**OSJNBa0091P11.33 (Embryo-specific protein), Oryza sativa**

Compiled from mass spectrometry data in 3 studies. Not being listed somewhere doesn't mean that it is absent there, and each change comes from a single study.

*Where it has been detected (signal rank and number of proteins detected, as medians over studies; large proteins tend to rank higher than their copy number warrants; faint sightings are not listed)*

- seedling  no. 2500 of 4200 (1 study)

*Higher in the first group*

- 150 mM NaCl (12 h) vs untreated — leaves of two-week-old hydroponically grown rice plants — 3.8× (n=3)

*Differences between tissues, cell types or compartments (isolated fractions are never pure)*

- seed vs leaf — Oryza sativa — 130× higher (n=3)